Title: Sp2, Transcription factor Sp2 in Mus musculus

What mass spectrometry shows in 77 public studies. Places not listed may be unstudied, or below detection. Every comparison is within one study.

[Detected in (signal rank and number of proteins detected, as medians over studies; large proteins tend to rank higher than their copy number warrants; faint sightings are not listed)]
  gonadal white adipocytes — rank 2700 of 7600 (1 study)
  spinal cord stem cell cultures — rank 2900 of 7700 (1 study)
  natural killer cells — rank 2400 of 4600 (1 study)
  microglia — rank 2900 of 6700 (4 studies, 2500 to 4500)
  naive CD8+ T cells — rank 2500 of 4700 (2 studies, 2200 to 2700)
  glomerulus — rank 3000 of 6300 (1 study)
  CD4+ T cells — rank 3100 of 7100 (6 studies, 1500 to 3900)
  peritoneal mast cells — rank 2600 of 4700 (1 study)
  marginal zone B cells — rank 2700 of 4900 (1 study)
  splenic marginal zone B cells — rank 2700 of 4900 (1 study)
  B cells — rank 2700 of 4700 (2 studies, 2300 to 3100)
  CGR8 cells — rank 3100 of 6000 (1 study)
  retina — rank 2800 of 4500 (3 studies, 2800 to 3900)
  bone marrow pro/pre-B cells — rank 2800 of 4200 (1 study)
  CD8+ T cells — rank 3600 of 6900 (6 studies, 2400 to 4700)
  bone marrow monocytes — rank 2800 of 4100 (1 study)
  spleen B cells — rank 3300 of 5900 (2 studies, 3200 to 3500)
  MutuDC cells — rank 3500 of 6400 (1 study)
  pluripotent stem cells — rank 3700 of 7000 (1 study)
  naive CD4+ T cells — rank 3000 of 4500 (1 study)
  activated B cells — rank 4000 of 7800 (2 studies, 3400 to 4500)
  bone marrow inflammatory monocytes — rank 3800 of 6700 (1 study)
  mast cells — rank 3900 of 6600 (1 study)
  blood progenitor cells — rank 4400 of 8300 (1 study)
  spleen — rank 4300 of 7500 (3 studies, 4100 to 4900)
  embryonic stem cells — rank 4000 of 6400 (8 studies, middle half 3500 to 4600)
  T cells — rank 3800 of 5700 (2 studies, 2700 to 4900)
  AML cells — rank 3900 of 5600 (1 study)
  Th2 cells — rank 4500 of 7100 (1 study)
  cytotoxic T cells — rank 4400 of 6800 (3 studies, 4200 to 4600)
  peritoneal macrophages — rank 4500 of 6800 (1 study)
  bone marrow-derived macrophages — rank 4900 of 7800 (1 study)
  neural progenitor cells — rank 4400 of 6300 (1 study)
  thymus — rank 5000 of 7900 (2 studies, 4800 to 5200)
  lymph node T cells — rank 4700 of 7000 (1 study)
  embryo head — rank 5000 of 7400 (1 study)
  IMG microglial cells — rank 5500 of 8100 (1 study)
  posterior presomitic mesoderm — rank 5400 of 7800 (1 study)
  glomeruli — rank 6800 of 9700 (1 study)

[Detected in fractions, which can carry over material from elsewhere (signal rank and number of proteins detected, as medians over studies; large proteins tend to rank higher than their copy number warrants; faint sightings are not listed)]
  embryonic stem cells, nucleus — rank 1500 of 6700 (1 study)
  embryonic stem cells, chromatin — rank 1900 of 7900 (1 study)
  pluripotent stem cells, chromatin — rank 1600 of 5600 (1 study)

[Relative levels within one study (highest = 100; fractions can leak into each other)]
  microglia 100, cultured microglia 5, BV-2 cells 2
  fractions of neural stem cells: nucleus 100, whole 58, cytosol 43
  cerebellum 100, olfactory bulb 38, septum 31, tectum 26, down to hippocampus 21

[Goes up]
  8-cell embryo vs 4-cell embryo [mouse oocytes and preimplantation embryos]: quantified only in 8-cell (n=3)
  cerulein-induced acute pancreatitis vs sham [pancreas of mice]: 1.7× (n=6)
  round spermatids vs late diplotene spermatocytes [sorted male germ cells from mouse testis]: 1.9× (n=3)

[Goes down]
  activated vs naive [primary B cells from mouse lymph nodes]: 1.5× (n=3)
  LPS and IL-4 (24 h) vs naive [CD19+ B cells sorted from lymph nodes of adult C57BL/6 mice]: 1.7× (n=3)
  anti-CD40 + IL-4 (40 h) vs naive [B cells purified from lymph nodes of adult C57BL/6 mice]: 2.1× (n=3)
  anti-IgM (40 h) vs naive [B cells purified from lymph nodes of adult C57BL/6 mice]: 2.1× (n=3)
  anti-IgM + anti-CD40 (40 h) vs naive [B cells purified from lymph nodes of adult C57BL/6 mice]: 2.3× (n=3)
  anti-IgM + anti-CD40 + IL-4 (40 h) vs naive [B cells purified from lymph nodes of adult C57BL/6 mice]: 2.3× (n=3)
  anti-IgM + IL-4 (40 h) vs naive [B cells purified from lymph nodes of adult C57BL/6 mice]: 2.4× (n=3)
  leukemia with heterozygous mutant IL7R vs control pro/pre-B cells [sorted CD45-intermediate B220-intermediate IgM-negative pro- and pre-B cell precursors from bone marrow of mice]: 1.7× (n=3)
  leukemia with homozygous mutant IL7R vs control pro/pre-B cells [sorted CD45-intermediate B220-intermediate IgM-negative pro- and pre-B cell precursors from bone marrow of mice]: 1.8× (n=3)
  CD3/CD28 activation for 24 h vs non-stimulated, empty vector [primary CD4+ T cells from mice transduced with an empty vector]: 1.6× (n=4)
  CD3/CD28 activation for 48 h vs non-stimulated, empty vector [primary CD4+ T cells from mice transduced with an empty vector]: 1.9× (n=4)
  CD3/CD28 stimulation for 48 h vs not stimulated, Foxk1 knockout [CD8+ T cells from wild-type mice]: 2.3× (n=4)
  Clpp knockout vs control, both with non-targeting siRNA [immortalized mouse embryonic fibroblasts]: quantified only in control (n=3)
  Lonp1 siRNA knockdown (48 h) vs non-targeting siRNA [immortalized mouse embryonic fibroblasts]: quantified only in control (n=3)
  Clpp knockout plus Lonp1 knockdown vs control [immortalized mouse embryonic fibroblasts]: quantified only in control (n=3)
  IgE and IL-4 vs untreated [cultured primary mouse mast cells]: 1.6× (n=4)

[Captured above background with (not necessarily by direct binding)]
  TUBA4A pull-down vs GFP alone [affinity pull-downs from cultured mouse cells]: 3.1× (n=8)
  TAF3 reader-BASU pull-down vs nuclear BASU alone [streptavidin pull-downs of nuclear lysates from mouse embryonic stem cells expressing BASU-tagged constructs]: quantified only in TAF3 reader (n=4)

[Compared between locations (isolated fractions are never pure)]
  cerebellum vs frontal cortex [Mus musculus]: 4.2× higher (n=8)
  nucleus vs whole cell input [mouse neural stem cells]: 1.7× higher (n=4)
  nucleus vs cytosol [mouse neural stem cells]: 2.4× higher (n=4)

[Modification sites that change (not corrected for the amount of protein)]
  S370 phosphorylation (Q9D2H6): Ybx1 shRNA knockdown vs non-targeting shRNA [mouse Ba/F3 pro-B cells expressing JAK2 V617F]: 1.6× higher (n=4)
  S78 phosphorylation (Q9D2H6): ruxolitinib and EPO vs EPO alone, wild-type JAK2 [mouse Ba/F3 pro-B cells expressing JAK2]: 1.9× lower (n=4)
  S78 phosphorylation (Q9D2H6): HBSS starvation (1 h) vs fed DMEM, in ULK1-re-expressing cells [ULK1/ULK2 double knockout mouse embryonic fibroblasts]: 1.8× lower (n=5)
  S78 phosphorylation (Q9D2H6): 72 h of epiblast-like cell induction vs untreated [mouse embryonic stem cells (E14TG2a) differentiated towards epiblast-like cells]: 2.2× lower (n=4)